# Homo sapiens PRKD2 (Serine/threonine-protein kinase D2) (entries 1 to 237 of 474)

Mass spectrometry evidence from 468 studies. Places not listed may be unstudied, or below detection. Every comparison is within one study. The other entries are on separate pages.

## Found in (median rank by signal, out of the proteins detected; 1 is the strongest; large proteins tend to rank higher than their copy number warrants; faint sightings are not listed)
- NCI-H929 cells  no. 320 of 8500 (1 study)
- endothelial colony forming cells  no. 1500 of 8300 (1 study)
- HCCLM3 cells  no. 1400 of 5800 (1 study)
- cardiac endothelial cells  no. 1800 of 8400 (1 study)
- naive T cells  no. 1400 of 5400 (1 study)
- memory T cells  no. 1500 of 5500 (1 study)
- JJN-3 cells  no. 1800 of 8400 (1 study)
- urothelial tumoroids  no. 1300 of 3800 (1 study)
- bone marrow plasma cells  no. 1300 of 3900 (1 study)
- blood outgrowth endothelial cells  no. 2000 of 8300 (1 study)
- OPM-2 cells  no. 2000 of 8100 (1 study)
- lung endothelial cells  no. 2100 of 8500 (1 study)
- BT-20 cells  no. 2100 of 8100 (1 study)
- liver endothelial cells  no. 2200 of 8400 (1 study)
- brain endothelial cells  no. 2200 of 8500 (1 study)
- CD4+CCR6+ T cells  no. 1800 of 5000 (1 study)
- cultured breast cell line  no. 2100 of 6900 (1 study)
- kidney endothelial cells  no. 2300 of 8500 (1 study)
- regulatory T cells  no. 1400 of 3100 (1 study)
- bronchoalveolar lavage fluid  no. 1800 of 4600 (1 study)
- LP-1 cells  no. 2300 of 8100 (1 study)
- AGS cells  no. 1900 of 5300 (3 studies, 600 to 1900)
- aortic endothelial cells  no. 2500 of 8600 (1 study)
- conventional CD4+ T cells  no. 1500 of 3000 (1 study)
- CD3+ T cells  no. 1500 of 3100 (1 study)
- tonsil  no. 1900 of 5000 (1 study)
- KG-1a cells  no. 2100 of 6000 (1 study)
- OCI-Ly1 cells  no. 2500 of 7900 (1 study)
- MCF7-TR cells  no. 1600 of 3100 (1 study)
- B cells  no. 2000 of 4900 (2 studies)
- organotypic epidermis  no. 2400 of 6700 (1 study)
- lung microvascular endothelial cells  no. 2000 of 4600 (1 study)
- chronic lymphocytic leukemia cells  no. 1900 of 4000 (2 studies, 1700 to 2000)
- HMy2.C1R cells  no. 2600 of 7700 (1 study)
- LS180 cells  no. 3100 of 11000 (1 study)
- colon  no. 2100 of 4600 (2 studies, 1600 to 2500)
- CD4+ T cells  no. 2700 of 7700 (2 studies, 2100 to 3300)
- lentoid bodies  no. 2900 of 8700 (1 study)
- NB4 cells  no. 2200 of 4900 (2 studies, 1500 to 2900)
- LS1034 cells  no. 2800 of 7900 (1 study)
- MM.1S cells  no. 2300 of 5400 (6 studies, 1400 to 2600)
- KBM-7 cells  no. 2800 of 7500 (1 study)
- placenta barrier model  no. 2700 of 7000 (1 study)
- CD8+ CAR-T cells  no. 2600 of 6400 (1 study)
- brain microvascular endothelial cells  no. 2300 of 4900 (5 studies, 1900 to 2800)
- pancreatic duct-like organoids  no. 2300 of 5000 (2 studies, 1200 to 3500)
- hESC-derived organoids  no. 2800 of 7200 (1 study)
- MEG-01 cells  no. 2800 of 7300 (2 studies, 2200 to 3500)
- AMO-1 cells  no. 2400 of 5300 (1 study)
- thymus  no. 1900 of 3100 (1 study)
- blood neutrophils  no. 2100 of 4100 (5 studies, 1900 to 2300)
- urothelial tumor cells  no. 2100 of 3700 (1 study)
- HUVEC  no. 2900 of 7300 (4 studies, 2000 to 3100)
- bronchial epithelial cells (Homo sapiens with Severe acute respiratory syndrome coronavirus 2)  no. 2500 of 5400 (1 study)
- endothelial cells  no. 2200 of 4300 (1 study)
- A2780 cells  no. 3000 of 7600 (2 studies, 2400 to 3500)
- Jurkat cells  no. 2800 of 6800 (11 studies, middle half 2500 to 3900)
- HT-29 cells  no. 3100 of 8300 (4 studies, 2500 to 3800)
- D283 Med cells  no. 3400 of 9600 (1 study)
- kidney tubular epithelial cells  no. 3300 of 9200 (1 study)
- blood platelets  no. 2100 of 3700 (2 studies, 2000 to 2200)
- SET-2 cells  no. 2700 of 5900 (1 study)
- internal thoracic artery endothelial cells  no. 1900 of 3000 (1 study)
- dermal lymphatic endothelial cells  no. 2400 of 4600 (1 study)
- pancreatic stellate cells  no. 2300 of 4200 (1 study)
- Ramos cells  no. 2900 of 6600 (3 studies, 2800 to 3200)
- embryoid bodies  no. 3000 of 7200 (1 study)
- bronchial epithelial cells  no. 2600 of 5500 (1 study)
- activated CD4+ T cells  no. 2100 of 3400 (1 study)
- A-498 cells  no. 3100 of 7400 (1 study)
- Caco-2 cells  no. 3000 of 7100 (2 studies, 2000 to 4100)
- SD-1 cells  no. 2700 of 5700 (1 study)
- PC-3 cells  no. 3500 of 9000 (1 study)
- RC-K8 cells  no. 3200 of 7800 (1 study)
- MDA-MB-468 cells  no. 3400 of 8800 (2 studies, 3000 to 3900)
- bronchial epithelial cells (Homo sapiens with Severe acute respiratory syndrome-related coronavirus)  no. 2700 of 5400 (1 study)
- U937 cells  no. 3000 of 6800 (2 studies, 2800 to 3300)
- vertebra bone marrow  no. 2700 of 5400 (1 study)
- OCI-AML3 cells  no. 2000 of 2900 (1 study)
- COR-L24 cells  no. 3400 of 8500 (1 study)
- trophectoderm-like cells  no. 3400 of 8600 (1 study)
- N/TERT keratinocytes  no. 2500 of 4700 (1 study)
- kidney  no. 3000 of 6400 (1 study)
- intestinal organoid monolayers (Homo sapiens with microbial community)  no. 3000 of 6300 (1 study)
- peripheral blood leukocytes  no. 2400 of 4100 (1 study)
- TEX cells  no. 3100 of 6800 (1 study)
- AML cells  no. 2800 of 5700 (3 studies, 2700 to 2900)
- umbilical vein endothelial cells  no. 2900 of 5900 (3 studies, 2500 to 3600)
- sperm  no. 3100 of 6800 (2 studies, 2400 to 3800)
- NALM-6 cells  no. 3400 of 8100 (1 study)
- bladder cancer cell lines  no. 2600 of 4900 (1 study)
- gingival fibroblasts (Homo sapiens with Human alphaherpesvirus 1)  no. 2700 of 5200 (1 study)
- DAOY cells  no. 3200 of 7000 (1 study)
- iPSC-derived neurons  no. 3000 of 6300 (2 studies, 2800 to 3200)
- peripheral blood mononuclear cells  no. 3000 of 6100 (4 studies, 2000 to 3800)
- OE19 cells  no. 2200 of 3200 (1 study)
- urinary bladder  no. 2600 of 4600 (1 study)
- head and neck squamous cell carcinoma tumor  no. 3700 of 9200 (1 study)
- induced pluripotent stem cells  no. 3400 of 7800 (11 studies, middle half 2700 to 3700)
- fibroblasts (Homo sapiens with Murine respirovirus)  no. 3300 of 7300 (1 study)
- colorectal tumor  no. 3900 of 10000 (1 study)
- QBI-293 cells  no. 3200 of 7000 (1 study)
- induced regulatory T cells  no. 2300 of 3500 (1 study)
- left ventricle  no. 2800 of 5000 (1 study)
- CD34+ hematopoietic stem/progenitor cells  no. 3300 of 7000 (1 study)
- proximal tubular epithelial cells  no. 3200 of 6400 (1 study)
- SW1990 cells  no. 3300 of 7000 (1 study)
- platelets  no. 2500 of 3800 (2 studies, 2200 to 2700)
- liver sinusoidal endothelial cells  no. 3300 of 6800 (1 study)
- UT-7 cells  no. 3100 of 5900 (1 study)
- pelvis  no. 3000 of 5400 (1 study)
- blood  no. 2300 of 3400 (1 study)
- neutrophils  no. 2800 of 5000 (1 study)
- colorectal cancer organoid cells  no. 2800 of 4700 (2 studies, 1300 to 4200)
- Calu-3 cells (Homo sapiens with Severe acute respiratory syndrome coronavirus 2)  no. 3500 of 7400 (4 studies, 2800 to 3800)
- dermal fibroblasts  no. 3500 of 7500 (2 studies, 3200 to 3800)
- 143B cells  no. 2700 of 4500 (1 study)
- iPSC-derived endothelial cells  no. 3400 of 6700 (1 study)
- skin  no. 2600 of 4100 (2 studies, 2000 to 3200)
- HPAF-II cells  no. 2900 of 4900 (1 study)
- keratinocytes  no. 2700 of 4200 (1 study)
- MCF10A cells  no. 3500 of 7300 (4 studies, 3400 to 4300)
- esophagus  no. 3200 of 5900 (2 studies, 3100 to 3300)
- MCF-7 cells  no. 3600 of 7400 (11 studies, middle half 3400 to 3800)
- giant cell tumor of bone cells  no. 3500 of 7000 (1 study)
- skin organoid epidermis  no. 3500 of 7100 (1 study)
- MOLM-13 cells  no. 3200 of 5800 (2 studies, 1500 to 4800)
- liver  no. 3200 of 5900 (2 studies, 1000 to 5400)
- MV4-11 cells  no. 3400 of 6700 (5 studies, 1600 to 4100)
- HEL92.1.7 cells  no. 3200 of 5800 (1 study)
- HPAC cells  no. 3300 of 6100 (1 study)
- A549 cells (Homo sapiens with Influenza B virus)  no. 3100 of 5300 (1 study)
- EBC-1 cells  no. 3500 of 7100 (1 study)
- A549 cells (Homo sapiens with Simian adenovirus Y25 with Severe acute respiratory syndrome coronavirus 2)  no. 3400 of 6400 (1 study)
- iPSC-derived cardiomyocytes  no. 4400 of 11000 (1 study)
- KMS-34 cells  no. 2900 of 4700 (1 study)
- SCC13 cells  no. 2800 of 4400 (1 study)
- PANC-1 cells  no. 3900 of 8400 (3 studies, 3800 to 4700)
- lung tumor  no. 3500 of 6600 (3 studies, 2700 to 4400)
- right atrium  no. 3100 of 5300 (1 study)
- foreskin fibroblasts  no. 3600 of 7200 (1 study)
- mobilized peripheral blood CD34+ cells  no. 3900 of 8300 (1 study)
- SW480 cells  no. 3700 of 7400 (6 studies, 2800 to 4700)
- dermal microvascular endothelial cells  no. 3500 of 6700 (2 studies, 2400 to 4600)
- cultured cancer cells  no. 3900 of 8300 (1 study)
- prostate cancer organoids  no. 3600 of 7100 (1 study)
- BT-474 cells  no. 3800 of 8000 (2 studies, 3500 to 4200)
- Huh7 cells (Homo sapiens with MERS coronavirus)  no. 3600 of 6900 (1 study)
- HFFF-TERT fibroblasts (Homo sapiens with Human betaherpesvirus 5)  no. 3400 of 6200 (1 study)
- RKO cells  no. 3600 of 7100 (4 studies, 3300 to 4500)
- limbal epithelial stem cells  no. 2800 of 4100 (1 study)
- lung  no. 4300 of 9800 (2 studies, 4000 to 4600)
- hTERT RPE-1 cells  no. 3800 of 7800 (2 studies, 3100 to 4500)
- LM3 cells  no. 3100 of 5300 (1 study)
- vertebra  no. 3300 of 5700 (1 study)
- NCI-H292 cells  no. 3400 of 6000 (1 study)
- ERα-CALUX cells  no. 3000 of 4700 (1 study)
- T cells  no. 3100 of 5100 (3 studies, 2400 to 3600)
- LPS141 cells  no. 3600 of 6600 (1 study)
- HaCaT cells  no. 4000 of 8400 (3 studies, 3800 to 4000)
- Capan-2 cells  no. 3100 of 4900 (1 study)
- KURAMOCHI cells  no. 3100 of 5100 (1 study)
- SK-MEL-28 cells  no. 4600 of 11000 (1 study)
- enteroids  no. 3500 of 6300 (1 study)
- HaCaT cells (Homo sapiens with Human alphaherpesvirus 1)  no. 3600 of 6600 (1 study)
- OE33 cells  no. 3300 of 5500 (1 study)
- iPSC-derived retinal pigment epithelium  no. 3900 of 7600 (1 study)
- colorectal adenoma  no. 3500 of 6300 (2 studies, 3400 to 3600)
- HCT116 cells  no. 3600 of 6700 (16 studies, middle half 3300 to 4000)
- GP2d cells  no. 3500 of 6200 (1 study)
- induced neurons  no. 4200 of 8700 (2 studies, 3400 to 5000)
- Burkitt lymphoma tumor  no. 3100 of 4900 (1 study)
- iPSC-derived midbrain progenitor cells  no. 3700 of 6700 (1 study)
- A549 cells  no. 3800 of 7300 (14 studies, middle half 3200 to 4500)
- Huh7 cells  no. 3900 of 7500 (8 studies, middle half 2900 to 4400)
- Caco-2 cells (Homo sapiens with Severe acute respiratory syndrome coronavirus 2)  no. 3900 of 7400 (1 study)
- NCI-H1568 cells  no. 3800 of 7200 (1 study)
- Calu-3 cells  no. 3900 of 7400 (2 studies, 3300 to 4400)
- VCaP cells  no. 3600 of 6300 (2 studies, 3300 to 3800)
- A375 cells  no. 3600 of 6200 (7 studies, 3100 to 4500)
- pancreatic cancer cells  no. 3800 of 7000 (2 studies, 3100 to 4500)
- left atrium  no. 3300 of 5300 (1 study)
- K562 cells  no. 3800 of 7000 (14 studies, middle half 3400 to 4100)
- U1 cells (Homo sapiens with Human immunodeficiency virus 1)  no. 3700 of 6400 (1 study)
- RS4;11 cells  no. 3500 of 5800 (1 study)
- cerebral organoids  no. 4000 of 7500 (3 studies, 3700 to 4100)
- trophoblast stem cells  no. 3000 of 4400 (1 study)
- CD4+ CAR-T cells  no. 3300 of 5100 (1 study)
- 1321N1 cells  no. 4800 of 11000 (1 study)
- PSN1 cells  no. 4300 of 8900 (1 study)
- midbrain organoids  no. 3600 of 6300 (1 study)
- HEL cells  no. 3400 of 5500 (1 study)
- H460 cells  no. 3800 of 6500 (1 study)
- HEK293 Flp-In cells  no. 4300 of 8400 (1 study)
- NB1 cells  no. 4300 of 8300 (2 studies, 4200 to 4400)
- HEK293 cells  no. 4000 of 7200 (23 studies, middle half 3400 to 4800)
- osteoblasts  no. 4000 of 7100 (1 study)
- SW620 cells  no. 4200 of 7900 (1 study)
- pancreatic tumor  no. 4300 of 8200 (2 studies, 4000 to 4600)
- A549 cells (Homo sapiens with Influenza A virus)  no. 4400 of 8600 (3 studies, 3500 to 4600)
- HUVEC-CS cells  no. 3700 of 5900 (1 study)
- SEM cells  no. 4300 of 8100 (1 study)
- melanoma  no. 4100 of 7400 (2 studies, 3700 to 4500)
- jejunal enterocytes  no. 3800 of 6200 (1 study)
- EA.hy926 cells  no. 4300 of 7900 (2 studies)
- fibroblasts  no. 4200 of 7500 (2 studies, 3300 to 5000)
- embryonic stem cells  no. 4100 of 7200 (5 studies, 2500 to 5000)
- intestinal epithelial cell monolayers  no. 3600 of 5500 (1 study)
- DLD-1 cells  no. 4300 of 7800 (4 studies, 2100 to 4700)
- Flp-In T-REx 293 cells  no. 4400 of 8300 (1 study)
- MRC-5 cells (Homo sapiens with Simian adenovirus Y25 with Severe acute respiratory syndrome coronavirus 2)  no. 3700 of 5900 (1 study)
- heart left ventricle  no. 3600 of 5500 (1 study)
- HAP1 cells  no. 4100 of 7200 (7 studies, 2300 to 5300)
- iPSC-derived astrocytes (Homo sapiens with JC polyomavirus)  no. 4200 of 7600 (1 study)
- LM2 cells  no. 4100 of 7100 (1 study)
- urothelial cells  no. 4200 of 7500 (1 study)
- iPSC-derived myoblasts  no. 3700 of 5700 (1 study)
- Flp-In 293 cells  no. 4300 of 7700 (1 study)
- U-87 MG cells  no. 4300 of 7900 (2 studies, 4100 to 4600)
- LS174T cells  no. 3800 of 6000 (1 study)
- MRC-5 cells  no. 3800 of 5900 (1 study)
- H1299 cells  no. 4300 of 7500 (2 studies, 3900 to 4600)
- pluripotent stem cells  no. 3700 of 5600 (1 study)
- leukemic stem/progenitor cells  no. 4400 of 7800 (1 study)
- peripheral blood leukemia cells  no. 3700 of 5700 (2 studies, 3700 to 3800)
- urothelial cells (Homo sapiens with BK polyomavirus)  no. 4300 of 7500 (1 study)
- brain organoids (Homo sapiens with Oropouche virus)  no. 3600 of 5200 (1 study)
- SNU-C5 cells (Homo sapiens with Escherichia coli)  no. 4700 of 9100 (1 study)
- colon cancer cells  no. 3900 of 6100 (1 study)
- low-grade serous ovarian carcinoma cell lines  no. 3700 of 5500 (1 study)
- MDA-MB-231 cells  no. 4800 of 9300 (4 studies, 2600 to 5500)
- mesenchymal stem cells  no. 4300 of 7500 (1 study)
- U2OS cells  no. 4500 of 8000 (5 studies, 3700 to 5200)
- NCI-H2030 cells  no. 4000 of 6200 (1 study)
- skin tumor  no. 4100 of 6500 (1 study)
- valve interstitial cells  no. 4400 of 7600 (1 study)
- H441 cells  no. 4500 of 7700 (2 studies, 4100 to 4900)